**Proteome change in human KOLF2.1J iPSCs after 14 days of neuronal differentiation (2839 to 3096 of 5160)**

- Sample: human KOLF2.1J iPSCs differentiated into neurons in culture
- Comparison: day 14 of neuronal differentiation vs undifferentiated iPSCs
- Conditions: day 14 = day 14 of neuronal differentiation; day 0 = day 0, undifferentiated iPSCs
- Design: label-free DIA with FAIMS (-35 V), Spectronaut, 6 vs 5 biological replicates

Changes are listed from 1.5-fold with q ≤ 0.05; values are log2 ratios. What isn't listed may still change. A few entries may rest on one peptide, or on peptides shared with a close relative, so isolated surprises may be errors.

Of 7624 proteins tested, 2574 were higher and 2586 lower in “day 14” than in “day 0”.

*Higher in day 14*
gene_name	log2_fold_change	same_direction_in	q
ARL5A	+1.6	5/5	2e-06
TTL	+1.6	6/6	2e-08
JAM3	+1.6	6/6	1e-10
DCTN2	+1.6	6/6	2e-06
MB21D2	+1.6	6/6	2e-10
AGFG2	+1.6	6/6	0.004
SDF2	+1.6	6/6	3e-05
PLEKHO1	+1.6	6/6	2e-05
CCDC50	+1.6	6/6	6e-10
MAPK3	+1.6	6/6	1e-10
ATG2B	+1.6	6/6	3e-08
FAM177A1	+1.6	6/6	1e-06
ARHGAP39	+1.6	6/6	3e-07
EPS8L1	+1.6	2/2	4e-05
ARL3	+1.6	6/6	1e-06
SELENOT	+1.6	6/6	3e-07
HOMEZ	+1.6	6/6	0.002
MGST3	+1.6	6/6	3e-05
ACSF2	+1.6	6/6	1e-09
HINT2	+1.6	6/6	1e-05
ALDH4A1	+1.6	6/6	5e-11
GCC1	+1.6	4/4	0.0004
SOS2	+1.6	6/6	0.0001
SLC44A2	+1.6	6/6	3e-10
LYPLA1	+1.6	6/6	5e-07
ACAT1	+1.6	6/6	8e-11
PARK7	+1.6	6/6	2e-07
TRAK1	+1.6	6/6	0.04
SYN2	+1.6	6/6	2e-06
ZNF768	+1.6	6/6	4e-07
TAF15	+1.5	6/6	9e-08
MINDY1	+1.5	6/6	2e-07
PRUNE1	+1.5	6/6	3e-10
FBXO11	+1.5	6/6	4e-06
AOX1	+1.5	6/6	0.0003
KIFAP3	+1.5	6/6	2e-06
GBA1	+1.5	6/6	7e-10
RAB14	+1.5	6/6	8e-08
MT-ND1	+1.5	5/5	0.005
DYNC1LI1	+1.5	6/6	1e-11
CMPK1	+1.5	6/6	0.0002
NBR1	+1.5	6/6	3e-05
VPS8	+1.5	6/6	2e-06
FAM200C	+1.5	6/6	4e-07
PRDX2	+1.5	6/6	4e-09
PRKAA2	+1.5	6/6	1e-06
PRKAB1	+1.5	6/6	1e-08
SEC22B	+1.5	6/6	5e-10
ABHD16A	+1.5	6/6	9e-08
ACOT7	+1.5	6/6	1e-11
MSANTD7	+1.5	6/6	2e-05
CLGN	+1.5	6/6	0.006
MSANTD2	+1.5	6/6	9e-08
RAI14	+1.5	6/6	4e-10
SNX29	+1.5	6/6	3e-05
KIAA0930	+1.5	6/6	8e-05
PEA15	+1.5	6/6	0.004
CUTA	+1.5	6/6	3e-06
OXR1	+1.5	6/6	5e-07
RPS6KA3	+1.5	6/6	9e-09
FBXO42	+1.5	6/6	1e-08
FHIP1B	+1.5	6/6	1e-05
RHOT1	+1.5	6/6	3e-09
STK39	+1.5	6/6	9e-12
BORCS5	+1.5	5/5	1e-05
RNASEL	+1.5	6/6	0.0009
ATAD1	+1.5	6/6	1e-11
RALGAPA1	+1.5	6/6	6e-10
NUMBL	+1.5	6/6	8e-10
EXOC8	+1.5	6/6	2e-11
MYO6	+1.5	6/6	3e-12
PHF1	+1.5	6/6	0.0005
ZNF445	+1.5	6/6	3e-06
RAB6A	+1.5	6/6	3e-10
CLSTN2	+1.5	4/4	0.001
PPCS	+1.5	6/6	3e-06
ERC1	+1.5	6/6	5e-09
VPS50	+1.5	6/6	2e-11
MEGF8	+1.5	6/6	6e-07
AGRN	+1.5	6/6	1e-08
ARMCX3	+1.5	6/6	2e-11
SPRED2	+1.5	6/6	3e-05
ZNF552	+1.5	3/3	0.002
CKAP2L	+1.5	2/2	0.0001
CAT	+1.5	6/6	7e-10
CYB5R3	+1.5	6/6	2e-08
ZNF490	+1.5	6/6	0.002
STMN3	+1.5	6/6	7e-08
MARCKSL1	+1.5	6/6	5e-05
FBXL15	+1.5	6/6	0.0006
GUCY1B1	+1.5	6/6	0.004
SPRY4	+1.5	6/6	2e-07
PICALM	+1.5	6/6	2e-09
CNNM2	+1.5	6/6	9e-05
RAC1	+1.5	6/6	1e-11
SLIT2	+1.5	6/6	5e-07
GNS	+1.5	6/6	1e-07
KIAA1191	+1.5	5/5	0.002
SYT2	+1.5	6/6	6e-10
ANKRD13B	+1.5	4/4	0.03
RALGAPB	+1.5	6/6	2e-08
LOXL1	+1.5	6/6	1e-05
NDUFS5	+1.5	6/6	1e-05
AP2S1	+1.5	6/6	3e-06
TLN2	+1.5	6/6	6e-09
NATD1	+1.5	6/6	8e-06
NDUFV3	+1.5	6/6	0.0001
LANCL2	+1.5	6/6	6e-12
NDUFS6	+1.5	6/6	8e-08
TMEM219	+1.5	6/6	2e-05
KIF2A	+1.5	6/6	7e-11
PHETA2	+1.5	3/3	7e-06
FARP1	+1.5	6/6	4e-11
TBCB	+1.5	6/6	8e-07
PPP6R2	+1.5	6/6	4e-07
YWHAZ	+1.5	6/6	3e-10
SHD	+1.5	6/6	0.002
PTGFRN	+1.5	6/6	5e-10
ZNF672	+1.5	4/5	0.009
YIPF5	+1.5	6/6	1e-09
GRAMD4	+1.5	6/6	7e-05
PIN1	+1.5	6/6	2e-10
CSNK1E	+1.5	6/6	4e-10
RMI1	+1.5	4/4	0.0001
NES	+1.5	6/6	9e-09
RTL8C	+1.5	6/6	0.004
GRIPAP1	+1.5	6/6	4e-10
PRR14L	+1.5	6/6	0.0002
DPY19L1	+1.4	6/6	0.003

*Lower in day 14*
gene	log2_fold_change	same_direction_in	q
DIAPH1	-1.3	6/6	2e-10
PATZ1	-1.3	6/6	2e-09
NCAPG2	-1.3	5/6	0.04
PPP1CA	-1.3	6/6	0.001
CSRP1	-1.3	6/6	2e-11
CDV3	-1.3	6/6	4e-06
UTY	-1.3	6/6	7e-05
RPL38	-1.3	6/6	0.002
RRP1B	-1.3	6/6	6e-09
MZT2A	-1.3	6/6	0.0003
CPSF2	-1.3	6/6	4e-11
ARHGEF40	-1.3	6/6	7e-07
IPMK	-1.3	5/5	3e-06
RCC1L	-1.3	6/6	4e-07
MRI1	-1.3	6/6	4e-06
KANSL1	-1.3	6/6	5e-08
RRP1	-1.3	6/6	1e-05
LARP4B	-1.3	6/6	7e-11
VWA5A	-1.3	6/6	4e-10
BAG4	-1.3	6/6	2e-05
PUM1	-1.3	6/6	2e-07
AKAP13	-1.3	6/6	2e-09
NUB1	-1.3	6/6	2e-08
RPSA	-1.3	6/6	3e-06
ITM2C	-1.3	6/6	9e-09
MRPS34	-1.3	6/6	0.0001
WDR55	-1.3	6/6	3e-09
RPL13	-1.3	6/6	3e-09
RPL12	-1.3	6/6	1e-10
ORMDL3	-1.3	6/6	5e-07
EEPD1	-1.3	5/5	0.0001
SUPT6H	-1.3	6/6	7e-11
APBA3	-1.3	5/5	2e-07
HDLBP	-1.3	6/6	2e-11
MTCL1	-1.3	5/5	0.0005
NTAN1	-1.3	3/3	6e-05
DCP1B	-1.3	6/6	0.0003
RPL11	-1.3	6/6	5e-10
CHD6	-1.3	6/6	0.0001
RIOK1	-1.3	6/6	1e-10
CDK9	-1.3	6/6	2e-06
ADAMTS7	-1.3	6/6	0.0009
ZMIZ1	-1.3	6/6	1e-05
KCTD7	-1.3	6/6	0.0002
RPL7	-1.3	6/6	5e-09
EXOSC2	-1.3	6/6	6e-11
STX10	-1.3	2/2	0.009
AACS	-1.3	6/6	0.0003
DNPEP	-1.3	6/6	1e-10
DDX42	-1.3	6/6	2e-10
PRMT7	-1.3	6/6	2e-05
RPS6	-1.3	6/6	1e-10
SUPT16H	-1.3	6/6	3e-10
RCBTB1	-1.3	2/2	0.02
IKBKG	-1.3	6/6	0.003
IMP4	-1.3	6/6	0.0001
CHKA	-1.3	6/6	2e-05
PBXIP1	-1.3	6/6	4e-09
CEP192	-1.3	5/5	0.0005
EXOSC9	-1.3	6/6	8e-10
RPS5	-1.3	6/6	3e-08
NDRG2	-1.3	6/6	8e-06
TNIP1	-1.3	2/2	0.009
ESYT1	-1.3	6/6	4e-10
TYW1B/TYW1	-1.3	6/6	7e-06
DAG1	-1.3	6/6	0.0001
GOLPH3	-1.3	6/6	8e-08
GPA33	-1.3	3/3	0.001
POLR1C	-1.3	6/6	1e-09
TAF3	-1.3	6/6	2e-07
SELENOS	-1.3	4/4	0.0004
NUP88	-1.3	6/6	3e-07
MRTO4	-1.3	6/6	5e-09
WDCP	-1.3	6/6	7e-08
ZC3H14	-1.3	6/6	2e-10
DPH5	-1.3	5/5	1e-05
ZBTB2	-1.3	6/6	3e-07
DUSP11	-1.3	6/6	0.0004
TRPM7	-1.3	6/6	6e-05
ALDH1B1	-1.3	6/6	1e-05
SH3BP4	-1.3	6/6	1e-05
GOLM1	-1.3	6/6	5e-07
MED4	-1.3	6/6	1e-06
LBR	-1.3	6/6	1e-05
UROD	-1.3	6/6	2e-07
ACACA	-1.3	6/6	6e-12
TAF6L	-1.3	4/4	7e-05
LIN9	-1.3	6/6	9e-05
BSG	-1.3	6/6	4e-09
PHAX	-1.3	5/5	1e-05
PPP1R10	-1.3	6/6	1e-09
TENT2	-1.3	3/3	1e-05
NUP133	-1.3	6/6	3e-10
FBXO28	-1.3	6/6	0.02
SYNJ2	-1.3	6/6	0.0003
SUDS3	-1.3	6/6	7e-08
CHERP	-1.3	6/6	2e-10
ZCCHC8	-1.3	6/6	6e-09
GNAT3	-1.3	6/6	0.0001
STAU1	-1.3	6/6	1e-11
RPS21	-1.3	6/6	0.0007
POLR2A	-1.3	6/6	9e-11
ALKBH3	-1.3	5/5	8e-05
ACAP2	-1.3	6/6	5e-06
RANBP10	-1.3	6/6	4e-06
AFG2B	-1.3	6/6	4e-08
PDCD4	-1.3	6/6	0.0001
HEBP1	-1.3	6/6	7e-08
UBR7	-1.3	6/6	4e-06
NMD3	-1.2	6/6	3e-07
REXO2	-1.2	6/6	3e-09
AAR2	-1.2	6/6	3e-05
ERAL1	-1.2	6/6	1e-05
POP7	-1.2	6/6	5e-09
NUDT9	-1.2	6/6	6e-07
TWNK	-1.2	6/6	7e-08
MPG	-1.2	6/6	4e-09
DDX46	-1.2	6/6	2e-10
MRRF	-1.2	6/6	7e-10
IK	-1.2	6/6	4e-07
FHL3	-1.2	3/3	3e-05
CNOT3	-1.2	6/6	5e-06
SLC2A3	-1.2	6/6	2e-05
HPS6	-1.2	6/6	6e-09
HSPBP1	-1.2	6/6	5e-05
USP39	-1.2	6/6	3e-09
KEAP1	-1.2	6/6	8e-08
RSL24D1	-1.2	3/3	0.02
SAP130	-1.2	6/6	8e-10